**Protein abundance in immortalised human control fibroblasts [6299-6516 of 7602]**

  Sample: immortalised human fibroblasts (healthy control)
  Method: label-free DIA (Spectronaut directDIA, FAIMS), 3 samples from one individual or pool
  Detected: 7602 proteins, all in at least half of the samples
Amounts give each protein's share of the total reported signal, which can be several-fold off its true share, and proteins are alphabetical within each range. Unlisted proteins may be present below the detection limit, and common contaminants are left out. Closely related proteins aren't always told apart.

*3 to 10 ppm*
ADARB1 (Double-stranded RNA-specific editase 1); ADCY9 (Adenylate cyclase type 9); AFTPH (Aftiphilin); AJUBA (LIM domain-containing protein ajuba); ANKIB1 (Ankyrin repeat and IBR domain-containing protein 1); ANKMY2 (Ankyrin repeat and MYND domain-containing protein 2); ARSJ (Arylsulfatase J); ATR (Serine/threonine-protein kinase ATR); ATXN1 (Ataxin-1); AZGP1 (Zinc-alpha-2-glycoprotein); BAG4 (BAG family molecular chaperone regulator 4); BCOR (BCL-6 corepressor); BCORL1 (BCL-6 corepressor-like protein 1); BGN (Biglycan); BOK (Bcl-2-related ovarian killer protein); BRAP (BRCA1-associated protein); BRF1 (Transcription factor IIIB 90 kDa subunit); BTBD9 (BTB/POZ domain-containing protein 9); BUB1 (Mitotic checkpoint serine/threonine-protein kinase BUB1); C1orf198 (Uncharacterized protein C1orf198); CABIN1 (Calcineurin-binding protein cabin-1).
CAVIN2 (Caveolae-associated protein 2); CCDC9B (Coiled-coil domain-containing protein 9B); CCNL2 (Cyclin-L2); CDC42EP2 (Cdc42 effector protein 2); CDR2L (Cerebellar degeneration-related protein 2-like); CEL (Bile salt-activated lipase); CEMIP (Cell migration-inducing and hyaluronan-binding protein); CENPO (Centromere protein O); CEP135 (Centrosomal protein of 135 kDa); CEP152 (Centrosomal protein of 152 kDa); CEP41 (Centrosomal protein of 41 kDa); CEP78 (Centrosomal protein of 78 kDa); CEP85 (Centrosomal protein of 85 kDa); CHKA (Choline kinase alpha); CHML (Rab proteins geranylgeranyltransferase component A 2); CHTF8 (Chromosome transmission fidelity protein 8 homolog); COA5 (Cytochrome c oxidase assembly factor 5); COMTD1 (Catechol O-methyltransferase domain-containing protein 1); CPEB4 (Cytoplasmic polyadenylation element-binding protein 4); CTU2 (Cytoplasmic tRNA 2-thiolation protein 2); CUTC (Copper homeostasis protein cutC homolog).
DCAF16 (DDB1- and CUL4-associated factor 16); DDX60 (Probable ATP-dependent RNA helicase DDX60); DHRSX (Polyprenol dehydrogenase); DNAJB5 (DnaJ homolog subfamily B member 5); DSCC1 (Sister chromatid cohesion protein DCC1); DTNBP1 (Dysbindin); DUSP12 (Dual specificity protein phosphatase 12); DYNLT3 (Dynein light chain Tctex-type 3); EAPP (E2F-associated phosphoprotein); EDEM2 (ER degradation-enhancing alpha-mannosidase-like protein 2); EDIL3 (EGF-like repeat and discoidin I-like domain-containing protein 3); EGR1 (Early growth response protein 1); ENOSF1 (Mitochondrial enolase superfamily member 1); EP300 (Histone acetyltransferase p300); ERCC6 (DNA excision repair protein ERCC-6); ESRRA (Steroid hormone receptor ERR1); FBXO45 (F-box/SPRY domain-containing protein 1); FBXW8 (F-box/WD repeat-containing protein 8); FER (Tyrosine-protein kinase Fer); FGF5 (Fibroblast growth factor 5); FNBP1L (Formin-binding protein 1-like).
FRMD4A (FERM domain-containing protein 4A); FRS2 (Fibroblast growth factor receptor substrate 2); GAMT (Guanidinoacetate N-methyltransferase); GEMIN7 (Gem-associated protein 7); GMNN (Geminin); GRAMD1A (Protein Aster-A); GSTT2/GSTT2B (Glutathione S-transferase theta-2); HABP4 (Intracellular hyaluronan-binding protein 4); HERC6 (Probable E3 ubiquitin-protein ligase HERC6); HIC1 (Hypermethylated in cancer 1 protein); HIRIP3 (HIRA-interacting protein 3); HPS5 (BLOC-2 complex member HPS5); ID1 (DNA-binding protein inhibitor ID-1); IFT22 (Intraflagellar transport protein 22 homolog); IGF1R (Insulin-like growth factor 1 receptor); ING1 (Inhibitor of growth protein 1); ING3 (Inhibitor of growth protein 3); INTS15 (Integrator complex subunit 15); IREB2 (Iron-responsive element-binding protein 2); IRS2 (Insulin receptor substrate 2); ISG20L2 (Interferon-stimulated 20 kDa exonuclease-like 2).
JOSD1 (Josephin-1); KDM4B (Lysine-specific demethylase 4B); KLHDC3 (Kelch domain-containing protein 3); KMT2B (Histone-lysine N-methyltransferase 2B); LAYN (Layilin); LIN37 (Protein lin-37 homolog); LIN9 (Protein lin-9 homolog); LMBR1 (Limb region 1 protein homolog); LMF1 (Lipase maturation factor 1); LMOD1 (Leiomodin-1); LRIF1 (Ligand-dependent nuclear receptor-interacting factor 1); LRRC15 (Leucine-rich repeat-containing protein 15); LRRC32 (Transforming growth factor beta activator LRRC32); LZTR1 (Leucine-zipper-like transcriptional regulator 1); LZTS1 (Leucine zipper putative tumor suppressor 1); MAPKAP1 (Target of rapamycin complex 2 subunit MAPKAP1); MEX3C (RNA-binding E3 ubiquitin-protein ligase MEX3C); MMADHC (Cobalamin trafficking protein CblD); MRTFB (Myocardin-related transcription factor B); MTCL1 (Microtubule cross-linking factor 1); MTNAP1 (Mitochondrial nucleoid-associated protein 1).
NDFIP2 (NEDD4 family-interacting protein 2); NDUFAF5 (Arginine-hydroxylase NDUFAF5, mitochondrial); NFIB (Nuclear factor 1 B-type); NKAPD1 (Uncharacterized protein NKAPD1); NKIRAS2 (NF-kappa-B inhibitor-interacting Ras-like protein 2); NPR2 (Atrial natriuretic peptide receptor 2); NR2C1 (Nuclear receptor subfamily 2 group C member 1); NSD1 (Histone-lysine N-methyltransferase, H3 lysine-36 specific); OXR1 (Oxidation resistance protein 1); PAN3 (PAN2-PAN3 deadenylation complex subunit PAN3); PANK2 (Pantothenate kinase 2, mitochondrial); PAQR3 (Progestin and adipoQ receptor family member 3); PARVB (Beta-parvin); PCSK9 (Proprotein convertase subtilisin/kexin type 9); PEAR1 (Platelet endothelial aggregation receptor 1); PGBD3 (PiggyBac transposable element-derived protein 3); PHF11 (PHD finger protein 11); PHKG2 (Phosphorylase b kinase gamma catalytic chain, liver/testis isoform); PHPT1 (14 kDa phosphohistidine phosphatase); PIAS1 (E3 SUMO-protein ligase PIAS1); PIAS2 (E3 SUMO-protein ligase PIAS2).
PIKFYVE (1-phosphatidylinositol 3-phosphate 5-kinase); PIMREG (Protein PIMREG); PIR (Pirin); PLAT (Tissue-type plasminogen activator); POLR1H (DNA-directed RNA polymerase I subunit RPA12); POP7 (Ribonuclease P protein subunit p20); PPP2R2D (Serine/threonine-protein phosphatase 2A 55 kDa regulatory subunit B delta isoform); PPP2R5A (Serine/threonine-protein phosphatase 2A 56 kDa regulatory subunit alpha isoform); PRAG1 (Inactive tyrosine-protein kinase PRAG1); PRDM10 (PR domain zinc finger protein 10); PRMT6 (Protein arginine N-methyltransferase 6); PRMT7 (Protein arginine N-methyltransferase 7); PRR12 (Proline-rich protein 12); PWWP3A (PWWP domain-containing DNA repair factor 3A); QSER1 (Glutamine and serine-rich protein 1); RAB38 (Ras-related protein Rab-38); RABGAP1L (Rab GTPase-activating protein 1-like); RAD17 (Cell cycle checkpoint protein RAD17); RAD9A (Cell cycle checkpoint control protein RAD9A); RAPGEF2 (Rap guanine nucleotide exchange factor 2); REEP6 (Receptor expression-enhancing protein 6).
REXO1 (RNA exonuclease 1 homolog); RGP1 (RAB6A-GEF complex partner protein 2); RIPK2 (Receptor-interacting serine/threonine-protein kinase 2); RLIM (E3 ubiquitin-protein ligase RLIM); RNF19A (E3 ubiquitin-protein ligase RNF19A); RPAP1 (RNA polymerase II-associated protein 1); RSAD2 (S-adenosylmethionine-dependent nucleotide dehydratase RSAD2); SCD5 (Stearoyl-CoA desaturase 5); SCLY (Selenocysteine lyase); SEC14L1 (SEC14-like protein 1); SESTD1 (SEC14 domain and spectrin repeat-containing protein 1); SETDB1 (Histone-lysine N-methyltransferase SETDB1); SFXN5 (Sideroflexin-5); SH3D19 (SH3 domain-containing protein 19); SHB (SH2 domain-containing adapter protein B); SHKBP1 (SH3KBP1-binding protein 1); SHTN1 (Shootin-1); SIAE (Sialate O-acetylesterase); SIMC1 (SUMO-interacting motif-containing protein 1); SLC6A9 (Sodium- and chloride-dependent glycine transporter 1); SMYD2 (N-lysine methyltransferase SMYD2).
SNX13 (Sorting nexin-13); SPG11 (Spatacsin); SPOP (Speckle-type POZ protein); SRXN1 (Sulfiredoxin-1); SSBP2/SSBP3 (Single-stranded DNA-binding protein 2); STBD1 (Starch-binding domain-containing protein 1); STC2 (Stanniocalcin-2); STK11 (Serine/threonine-protein kinase STK11); STK17B (Serine/threonine-protein kinase 17B); STK35 (Serine/threonine-protein kinase 35); STXBP4 (Syntaxin-binding protein 4); SUCO (SUN domain-containing ossification factor); SUPT7L (STAGA complex 65 subunit gamma); TAF10 (Transcription initiation factor TFIID subunit 10); TAF9B (Transcription initiation factor TFIID subunit 9B); TBC1D20 (TBC1 domain family member 20); TCF3 (Transcription factor E2-alpha); TDP2 (Tyrosyl-DNA phosphodiesterase 2); TEAD4 (Transcriptional enhancer factor TEF-3); TEDC1 (Tubulin epsilon and delta complex protein 1); TINF2 (TERF1-interacting nuclear factor 2).
TKFC (Triokinase/FMN cyclase); TMEM132A (Transmembrane protein 132A); TNRC6B (Trinucleotide repeat-containing gene 6B protein); TRADD (Tumor necrosis factor receptor type 1-associated DEATH domain protein); TRAPPC10 (Trafficking protein particle complex subunit 10); TTC39B (Tetratricopeptide repeat protein 39B); TUT7 (Terminal uridylyltransferase 7); TWNK (Twinkle mtDNA helicase); TXNDC11 (Thioredoxin domain-containing protein 11); TXNRD3 (Thioredoxin reductase 3); UBR3 (E3 ubiquitin-protein ligase UBR3); UNC13B (Protein unc-13 homolog B); USP30 (Ubiquitin carboxyl-terminal hydrolase 30); WDCP (WD repeat and coiled-coil-containing protein); WDR47 (WD repeat-containing protein 47); WDR62 (WD repeat-containing protein 62); ZBTB40 (Zinc finger and BTB domain-containing protein 40); ZBTB8OS (Protein archease); ZC3H10 (Zinc finger CCCH domain-containing protein 10); ZFAND1 (AN1-type zinc finger protein 1); ZFYVE9 (Zinc finger FYVE domain-containing protein 9).
ZHX1 (Zinc fingers and homeoboxes protein 1); ZHX3 (Zinc fingers and homeoboxes protein 3); ZMAT5 (Zinc finger matrin-type protein 5); ZNF460 (Zinc finger protein 460); ZNF48 (Zinc finger protein 48); ZNG1C/ZNG1E/ZNG1B/… (Zinc-regulated GTPase metalloprotein activator 1C); ZSWIM8 (Zinc finger SWIM domain-containing protein 8); ZSWIM9 (Uncharacterized protein ZSWIM9).